ATG33 (Autophagy-related protein 33) in Saccharomyces cerevisiae [Q06485]

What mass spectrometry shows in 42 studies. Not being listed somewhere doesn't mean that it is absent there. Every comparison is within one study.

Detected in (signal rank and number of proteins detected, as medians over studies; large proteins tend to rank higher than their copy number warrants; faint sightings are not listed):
- colonies; no. 1000 of 2500 (1 study)
- cultured cells; no. 1800 of 3700 (31 studies, middle half 980 to 2200)

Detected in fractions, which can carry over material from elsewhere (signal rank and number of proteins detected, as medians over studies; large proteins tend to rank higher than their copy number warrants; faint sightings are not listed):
- cultured cells, 3,000 g pellet; no. 840 of 3900 (1 study)
- cultured cells, mitochondria; no. 870 of 3000 (1 study)
- cultured cells, 1,000 g pellet; no. 1100 of 3900 (1 study)

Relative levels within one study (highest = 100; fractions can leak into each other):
- fractions of cultured cells: 3,000 g pellet 100, 1,000 g pellet 60, 6,000 g pellet 42, 12,000 g pellet 6

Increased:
- tunicamycin (4 h) vs untreated [wild-type Saccharomyces cerevisiae cells grown in SCD medium]: 2.5× (n=4)
- tunicamycin (4 h) vs untreated, in rpn4 deletion cells [wild-type Saccharomyces cerevisiae cells grown in SCD medium]: 2.3× (n=4)
- 2 h glycerol at 37°C vs glucose, wild type [Saccharomyces cerevisiae BY4741 cells]: 2× (n=4)
- 8 mM DTT (2 h) vs untreated [whole-cell homogenate of Saccharomyces cerevisiae (strain SSY122) cells grown in SCD medium]: 1.5× (n=3)
- ethanol vs glucose as carbon source, wild type [Saccharomyces cerevisiae cells]: 5× (n=4)

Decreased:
- Hsf1 depletion with Msn2/Msn4 deletion vs control strain, at 37 °C for 30 min [Saccharomyces cerevisiae anchor-away strain cells]: 2.2× (n=3)
- 2 h recovery vs YPE growth, wild type [Saccharomyces cerevisiae cells]: 1.8× (n=3)
- atg13 deletion vs wild type, both under nitrogen starvation [Saccharomyces cerevisiae W303-derived yeast cells]: 1.8× (n=3)
- atg13 pho81 double deletion vs wild type, both under nitrogen starvation [Saccharomyces cerevisiae W303-derived yeast cells]: 1.7× (n=3)
- desiccated and rehydrated soluble fraction vs total lysate [clarified lysate of Saccharomyces cerevisiae BY4742 cells from log-phase culture]: quantified only in total lysate (n=3)

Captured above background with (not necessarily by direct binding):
- HA-PUB1 mutant N pull-down vs background control pull-down [anti-HA pull-downs from Saccharomyces cerevisiae cell lysates]: 2.1× (n=5)
- His-Hsc82 pull-down vs untagged strain pull-down [cobalt-affinity pull-downs from UV-irradiated Saccharomyces cerevisiae W303 cells]: quantified only in His-Hsc82 WT (n=3)
- GFP-Atg11 pull-down vs GFP alone [anti-GFP pull-downs from phosphate-starved Saccharomyces cerevisiae cells]: 3.3× (n=4)
- Phb2-FLAG pull-down vs untagged wild-type control, LDS elution [anti-FLAG pull-downs from lysed mitochondria of Saccharomyces cerevisiae]: 4.2× (n=3)
- intermembrane space APEX vs no APEX, wild type [streptavidin pull-downs of biotinylated proteins from isolated mitochondria of Saccharomyces cerevisiae]: quantified only in WT IMS-APEX (n=4)

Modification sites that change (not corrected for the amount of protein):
- S113 phosphorylation (Q06485): rapamycin for 1 h vs untreated, in npr1 deletion cells [Saccharomyces cerevisiae cells grown in synthetic dextrose complete medium]: 2.5× higher (n=3)
- S119 phosphorylation (Q06485): nitrogen starvation vs exponential growth, wild type [Saccharomyces cerevisiae wild-type cells grown in synthetic dextrose complete medium]: 8.4× higher (n=6)
- S127 phosphorylation (Q06485): starvation vs exponential growth [Saccharomyces cerevisiae BY4741 cells]: 2.5× higher (n=2)
- S129 phosphorylation (Q06485): rapamycin for 1 h vs untreated, in npr1 deletion cells [Saccharomyces cerevisiae cells grown in synthetic dextrose complete medium]: 5.2× higher (n=3)
- S129 phosphorylation (Q06485): nitrogen starvation vs exponential growth, wild type [Saccharomyces cerevisiae wild-type cells grown in synthetic dextrose complete medium]: 3.1× higher (n=6)
- S129 phosphorylation (Q06485): starvation vs exponential growth [Saccharomyces cerevisiae BY4741 cells]: 7.6× higher (n=2)
- S155 phosphorylation (Q06485): nitrogen starvation vs exponential growth, wild type [Saccharomyces cerevisiae wild-type cells grown in synthetic dextrose complete medium]: 11× higher (n=6)